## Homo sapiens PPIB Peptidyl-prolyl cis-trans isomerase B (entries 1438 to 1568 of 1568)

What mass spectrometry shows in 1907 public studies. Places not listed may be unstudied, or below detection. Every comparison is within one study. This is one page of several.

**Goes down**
• secreted proteins in serum-free culture supernatant of primary human dermal fibroblasts | P2 + P5 peptides vs untreated | quantified only in control (n=3)
• human neural stem cells differentiated in culture for 14 days vs human neural stem cells in culture | 14 days of differentiation (PBS) vs undifferentiated | 1.6× (n=3)
• human neocortex-derived neuroepithelial stem cell cultures | 30 days of differentiation vs undifferentiated stem cells | 1.5× (n=3)
• primary normal human epidermal keratinocytes (NHEK) expanded in culture | UVA irradiation (7 days) vs unirradiated | 1.6× (n=3)
• microdissected parenchymal regions of pancreas from pancreatic ductal adenocarcinoma patients | neoplastic parenchyma vs histologically healthy acinar parenchyma | 3.5× (n=9)
• human foreskin fibroblasts (HFF) | 1 uM niclosamide vs DMSO | 2.1× (n=3, technical repeats)
• human HaCaT keratinocyte cell line | UVA irradiation (24 h) vs unirradiated | 1.7× (n=5)
• human HEK293T cells | TIMMDC1 knockout vs wild type | 1.8× (n=3)
• human hematopoietic stem cells cultured ex vivo | day 11 vs day 7 of culture | 2.2× (n=4)
• hepatic progenitor cells (day 9 of differentiation) derived from human embryonic stem cells | HNF4A DNA-binding domain deletion vs wild type, at day 9 | 1.8× (n=4)
• secretome (conditioned medium) of human Huh-7 cells | 5 uM alpha-amanitin (24 h) vs DMSO control | 2× (n=2)
• human hiPSC-derived Ngn2-induced neurons vs human hiPSCs | Ngn2-induced neurons (18 days) vs hiPSCs | 1.8× (n=2)
• H9 human embryonic stem cells differentiating into induced neurons by NGN2 induction | day 1 vs day 0 of neuronal differentiation | 1.5× (n=2)
• H9 human embryonic stem cells differentiating into induced neurons by NGN2 induction | day 2 vs day 0 of neuronal differentiation | 1.6× (n=2)
• H9 human embryonic stem cells differentiating into induced neurons by NGN2 induction | day 4 vs day 0 of neuronal differentiation | 1.9× (n=2)
• H9 human embryonic stem cells differentiating into induced neurons by NGN2 induction | day 6 vs day 0 of neuronal differentiation | 1.9× (n=2); this study has 3 more such comparisons
• human induced pluripotent stem cells 201B7 vs human dermal fibroblasts HDF1388 in culture | iPSC 201B7 vs parental dermal fibroblasts | 3× (n=3)
• human iPSC-derived cardiomyocytes | day 60 vs day 5 of maturation, wild type | 2.4× (n=3)
• human K029A melanoma cells | chronic BRAF-inhibitor resistant vs parental, both DMSO-treated | 1.4× (n=3)
• immortalized human KM155C25 skeletal muscle satellite cells | differentiation day 1 (24 h) vs proliferating myoblasts (day -1) | 1.3× (n=3)
• immortalized human KM155C25 skeletal muscle satellite cells | differentiation day 2 (48 h) vs proliferating myoblasts (day -1) | 1.3× (n=3)
• immortalized human KM155C25 skeletal muscle satellite cells | differentiation day 3 (72 h) vs proliferating myoblasts (day -1) | 2× (n=3)
• immortalized human KM155C25 skeletal muscle satellite cells | differentiation day 4 (96 h) vs proliferating myoblasts (day -1) | 2.2× (n=3)
• RIPA-insoluble protein fraction of human liver tissue | severe alcohol-related hepatitis vs alcohol-related cirrhosis | 2.6× (n=11)
• membrane proteins from human lung adenocarcinoma cell lines | CL1-5 cell line vs CL1-0 cell line | 2.1× (n=3)
• human MDA-MB-231 breast cancer cells vs human MCF-10A breast epithelial cells | MDA-MB-231 triple-negative breast cancer cells vs non-tumorigenic MCF-10A cells | 2.7× (n=9)
• human MDA-MB-435 cells | CPYPP (10 µM, 24 h) vs untreated | 2.4× (n=2)
• extracellular vesicles secreted by human MOLM-14 acute myeloid leukemia cells | 100 nM crenolanib vs DMSO control | 1.5× (n=3)
• extracellular vesicles secreted by human MOLM-14 acute myeloid leukemia cells | 10 nM crenolanib plus 50 nM HPI-1 vs DMSO control | 1.4× (n=3)
• human iPSC-derived patterned motor neurons | differentiation time point 10 vs time point 1 | 3.2× (n=2)
• 3D neural stem cell spheroids derived from human SBAD2 iPSCs by neural induction vs human SBAD2 induced pluripotent stem cells | day 21 neural stem cells vs day 0 iPSCs | 2.2× (n=5)
• formalin-fixed paraffin-embedded pancreas tissue from people | acinar cell carcinoma vs normal | 1.9× (n=9)
• formalin-fixed paraffin-embedded pancreas tissue from people | pancreatoblastoma vs normal | 2.5× (n=9)
• formalin-fixed paraffin-embedded pancreas tissue from people | pancreatic ductal adenocarcinoma vs normal | 3.2× (n=9)
• prefrontal cortex grey matter (Brodmann area 9) of adult men | aged vs young, no neurological disease | 1.9× (n=12)
• human RPE1 cells arrested in G1 with palbociclib | enlarged cells vs contact-inhibited cells, both in palbociclib for 6 days | 1.4× (n=3)
• human pluripotent stem cells differentiating into cerebral organoids | 4 days vs 0 min of differentiation | 1.5× (n=4)
• human U-2 OS osteosarcoma cells | 32 °C vs 37 °C in non-silencing control cells | 1.6× (n=4)
• urine of human adults | Crohn's disease vs healthy controls | 1.8× (n=50)
• urine of people in living kidney transplantation | recipients 4 weeks after transplantation vs donors before transplantation | 1.9× (n=23)

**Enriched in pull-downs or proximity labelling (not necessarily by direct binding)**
• immunoprecipitates from human 59M ovarian cancer cells | anti-PP4C vs IgG, control shRNA | 2.8× (n=3)
• anti-HA pull-downs from human A549 cells constitutively expressing HA-tagged proteins | HA-calnexin pull-down vs HA tag alone, mock-infected | 2.7× (n=4)
• anti-HA pull-downs from human A549 cells expressing HA-tagged viral proteins | HA-SARS-CoV-2 ORF3 pull-down vs control pull-down | 3.2× (n=4)
• anti-HA pull-downs of ER-enriched post-mitochondrial fractions from human A549 cells | calnexin-HA pull-down vs untagged-cell pull-down, mock-infected | 29× (n=6)
• anti-FLAG pull-downs from human AC16 cardiomyocytes | FLAG-PLIN5 pull-down vs FLAG-β-Gal pull-down | quantified only in PLIN5 wt IP (n=3)
• anti-FLAG pull-downs from human AC16 cardiomyocytes | FLAG-PLIN5(Δ461-463) pull-down vs FLAG-β-Gal pull-down | quantified only in PLIN5 Δ461-463 IP (n=3)
• human cerebrospinal fluid peptides in the flow-through of mixed-mode anion exchange glycopeptide enrichment | nanoparticle set A enrichment vs no nanoparticles | 5.9× (n=2)
• immunoprecipitates from human chronic lymphocytic leukemia cells vs immunoprecipitates from human B-cell lysates | TCL1A antibody pull-down vs IgG isotype control | 4.8× (n=3)
• anti-GFP pull-downs from human ERCC1-deficient cells expressing GFP constructs | GFP-ERCC1 R156W pull-down vs GFP alone, untreated | 2.2× (n=4)
• streptavidin pull-downs from human cultured cells expressing BirA*-Flag fusions | PHB2-BirA*-Flag pull-down vs BirA*-Flag alone | 9× (n=3)
• streptavidin pull-downs of mitochondrial fractions from human cultured cells expressing TurboID (BF) fusions | NDUFA9 pull-down vs mitochondrial-targeted control, empty vector, DMSO | 3.5× (n=3)
• GFP pull-downs from human cultured epithelial cells | TXNDC15-GFP pull-down vs control IP | 8.1× (n=2)
• immunoprecipitates from human EFE184 endometrial cancer cells | anti-p110alpha pull-down vs IgG control | quantified only in p110alpha IP (n=3)
• immunoprecipitates from human HCT116 cells with the wild-type HUWE1 cysteine re-introduced at the endogenous locus | HUWE1 pull-down vs IgG control, HUWE1-WT cells | quantified only in WT HUWE1 IP (n=3)
• BirA*-FLAG bait BioID streptavidin pull-downs from human Flp-In T-REx 293 cells | Kir2.1 Δ314-315 mutant BioID vs transmembrane control BioID | quantified only in Kir2.1 mutant (n=3)
• Strep-tag pull-downs from human HEK293 cells | One-STrEP-LGP2 pull-down vs One-STrEP-Cherry pull-down | quantified only in LGP2 bait (n=3)
• streptavidin pull-downs of probe-labelled HEK293 cell lysate | alkyne probe ABP816 pull-down vs DMSO | quantified only in Probe ABP816 (n=3)
• StrepTactin pull-downs from doxycycline-induced human HEK 293 cells overexpressing a Strep-HA-tagged bait | SLC4A4 pull-down vs GFP alone | 18× (n=2)
• anti-FLAG pull-downs from human HEK293T cells co-expressing FICD and PLD3 | FICD-FLAG pull-down vs untagged FICD control | 2.3× (n=3)
• anti-myc pull-downs from human HEK293T cells | EMC1-myc (Bpa variants) pull-down vs empty vector control | 3.5× (n=4)
• streptavidin pull-downs of biotinylated proteins from human HEK293 T-REx cells expressing miniTurboID-V5 | PRICKLE3 miniTurboID vs miniTurboID alone | 3.6× (n=5)
• immunoprecipitates from iPSC-derived human neural stem cells (day 15) | PRPF6 pull-down vs no-antibody control | quantified only in PRPF6 IP (n=4)
• human L3.6sl pancreatic cancer cells | 3D spheroids (tumor-initiating cell enriched) vs 2D culture | 1.4× (n=2)
• anti-FLAG pull-downs from human LS174T colon epithelial cells | IRE1β-FLAG pull-down vs control without transgene | quantified only in IRE1β-FLAG (n=3)
• normal tumor-adjacent lung tissue of non-small cell lung cancer patients | probe-labelled vs no-probe control, in normal tumor-adjacent tissue | 2.1× (n=10)
• lung tumor tissue of non-small cell lung cancer patients | probe-labelled vs no-probe control, in tumor tissue | 2.5× (n=10)
• streptavidin BioID pull-downs from human LX-2 hepatic stellate cells | BirA-TAZ pull-down vs BirA empty | 3.3× (n=3)
• streptavidin pull-downs of cell-surface proximity-labelled human MEL562 melanoma cells | TLR7 probe vs IgG control | 28× (n=3)
• KMT2A-rearranged B-cell precursor acute lymphoblastic leukemia patient-derived xenograft cells isolated from spleens of NSG mice | surface biotinylation pull-down vs non-biotinylated control | quantified only in Biotinylated (n=11)
• nucleic acid affinity pull-downs from lysates of human THP-1 cells | poly(I:C) vs poly(C) | 8.4× (n=4)
• BioID proximity-labelled proteins from human T-REx HEK293 cells | Env BioID vs negative control | 6.4× (n=4)
• BioID proximity-labelled proteins from human T-REx HEK293 cells | NS4A BioID vs negative control | 6.6× (n=4)
• BioID proximity-labelled proteins from human T-REx HEK293 cells | NS4B BioID vs negative control | 5.7× (n=4)
• EdU-labelled nascent chromatin captured by iPOC from human U2OS cells | EdU-labelled nascent chromatin capture vs no-EdU control | 2.2× (n=6)

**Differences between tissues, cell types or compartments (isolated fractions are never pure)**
• Homo sapiens | embryonal carcinoma cells vs foreskin fibroblasts | 2.4× lower (n=3)
• Homo sapiens extracellular vesicles | adipocyte-fraction EVs vs stromal vascular fraction EVs | 4.7× higher (n=11)
• guanidine-HCl extracts of thoracic aortic aneurysm tissue from patients | anion exchange late peak vs protein extract | 4.3× lower (n=3)
• guanidine-HCl extracts of thoracic aortic aneurysm tissue from patients | anion exchange early peak vs protein extract | 6.5× lower (n=3)
• guanidine-HCl extracts of thoracic aortic aneurysm tissue from patients | heparin cation exchange peak vs protein extract | 16× higher (n=4)
• extracellular vesicles isolated by density gradient from postmortem brain tissue of individuals with Alzheimer's disease | density fraction 4 (endo-lysosomal-enriched EVs) vs fraction 1 (plasma membrane-enriched EVs) | 2.2× higher (n=8)
• extracellular vesicles isolated by density gradient from postmortem brain tissue of individuals with Alzheimer's disease | density fraction 7 (mitochondria-enriched EVs) vs fraction 4 (endo-lysosomal-enriched EVs) | 1.6× higher (n=8)
• extracellular vesicles isolated by density gradient from postmortem brain tissue of individuals with Alzheimer's disease | density fraction 8 vs fraction 1 | 2.1× higher (n=5)
• Homo sapiens | cancer-associated fibroblasts vs cancer cell lines | 2.6× higher (n=3)
• FACS-sorted T cell populations from peripheral blood of healthy adult volunteers | MAIT cells vs non-MAIT CD8+ T cells | 1.7× higher (n=3)
• Homo sapiens CD4+ T cells | membrane/organelle fraction vs cytosol, resting cells | 3.1× higher (n=3)
• cortical brain tissue of healthy adult humans | isolated cerebral vessels vs bulk cortical tissue | 2.4× higher (n=4)
• Homo sapiens cerebrospinal fluid | extracellular vesicles vs input CSF | 2.3× lower (n=2, technical repeats)
• Homo sapiens cultured cells | nucleus vs cytoplasm in mock-infected cells | 4.2× higher (n=4)
• conditioned medium of human DiFi colorectal cancer cells | exomeres vs extracellular vesicle pellet, 2D culture | 5.6× higher (n=3)
• conditioned medium of human DiFi colorectal cancer cells | supermeres vs extracellular vesicle pellet, 2D culture | 15× higher (n=3)
• Homo sapiens | embryonic stem cells vs foreskin fibroblasts | 3.6× lower (n=3)
• laser-microdissected epithelial cells from human fallopian tube lesions and high-grade serous carcinoma | FOXJ1-positive vs FOXJ1-negative epithelium | 1.6× lower (n=25)
• Homo sapiens | fibroblasts vs embryonic stem cells | 2.7× higher (n=3)
• Homo sapiens | fibroblastic focus vs adjacent alveoli | 1.7× higher (n=6)
• laser-capture microdissected formalin-fixed lung tissue from humans | fibroblastic foci vs IPF alveoli | 3.4× higher (n=12)
• Homo sapiens | fibroblasts vs iPSCs | 2.4× higher (n=3)
• Homo sapiens | foreskin fibroblasts vs H9 embryonic stem cells | 2.1× higher (n=3)
• Homo sapiens | foreskin fibroblasts vs HS980 embryonic stem cells | 1.8× higher (n=3)
• Homo sapiens foreskin fibroblasts | nuclear vs cytoplasmic fraction, mock-infected | 6.5× lower (n=3)
• Homo sapiens | immortalized HCMEC/D3 cells vs primary HBMVEC | 1.9× lower (n=3)
• Homo sapiens | HCT116 vs HCT15 cells, both with BSA vehicle | 1.9× lower (n=6)
• Homo sapiens HEK293F cells | nuclear fraction vs cytoplasmic fraction | 3.1× lower (n=4)
• human HEK293T cells expressing cleavable epitope-tagged REEP5 | microsomes vs cell lysate | 2.9× higher (n=3)
• human HEK293T cells expressing cleavable epitope-tagged SEC61b | microsomes vs cell lysate | 2.8× higher (n=3)
• Homo sapiens | HepG2 cells vs PH5CH hepatocytes | 2.7× higher (n=3)
• Homo sapiens | HT-29 cells vs iPSCs | 1.8× higher (n=3)
• Homo sapiens | Huh-7 Lunet hepatoma cells vs HEK293 cells | 2.3× higher (n=4)
• Homo sapiens iPSC-derived cortical neurons | neurites vs somata, wild-type ZNF804A | 1.7× lower (n=5)
• Homo sapiens | KURAMOCHI vs OVSAHO cells | 1.9× lower (n=6)
• Homo sapiens | KURAMOCHI vs NIHOVCAR3 cells | 1.9× lower (n=6)
• Homo sapiens | KURAMOCHI vs CAOV3 cells | 2.6× lower (n=6)
• Homo sapiens | liver sinusoidal endothelial cells vs hepatocytes | 3.4× lower (n=3)
• Homo sapiens | MCF-7 vs HEK293 cells | 1.7× higher (n=3)
• extracellular vesicles from human MDA-MB-231 breast cancer cells | MoVes vs small EVs | 22× higher (n=3)
• Homo sapiens | monocytes vs CD8+ T cells | 2.2× higher (n=4)
• human neural stem cells | nucleus vs whole cell input | 1.9× higher (n=4)
• human neural stem cells | nucleus vs cytosol | 2.3× higher (n=4)
• Homo sapiens | islets vs exocrine tissue, non-pregnant | 2.3× lower (n=6)
• Homo sapiens | PC3 vs 22RV1 cells, both vehicle controls in full medium | 2× lower (n=2)
• Homo sapiens | regulatory T cells vs conventional CD4+ T cells | 1.5× higher (n=3)
• human SW480 colorectal cancer cells | small extracellular vesicles vs cell lysate | 6.8× lower (n=3)
• human SW480 colorectal cancer cells | large extracellular vesicles vs cell lysate | 3× lower (n=3)
• human SW480 colorectal cancer cells | small membrane-bound remnants vs cell lysate | 2.5× lower (n=3)
• human SW620 colorectal cancer cells | small extracellular vesicles vs cell lysate | 17× lower (n=3)
• human SW620 colorectal cancer cells | large extracellular vesicles vs cell lysate | 3.9× lower (n=3)
• human SW620 colorectal cancer cells | small membrane-bound remnants vs cell lysate | 2× lower (n=3)
• Homo sapiens trophectoderm stem cells | extracellular vesicles vs whole cell lysate | 2.3× lower (n=6)
• Homo sapiens | whole adipose tissue vs stromal vascular fraction | 1.5× lower (n=7)

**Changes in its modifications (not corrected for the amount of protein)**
• K215 acetylation (P23284): human HAP1 cells | MS-275 (3 µM, 6 h) vs untreated | 1.5× lower (n=3)
• S189 phosphorylation (P23284): differentiated human SGBS adipocytes at day 12 vs human SGBS preadipocytes | differentiated adipocytes (solvent) vs preadipocytes | 3.9× higher (n=4)
• T187 phosphorylation (P23284): differentiated human SGBS adipocytes at day 12 vs human SGBS preadipocytes | differentiated adipocytes (solvent) vs preadipocytes | quantified only in solvent (n=4)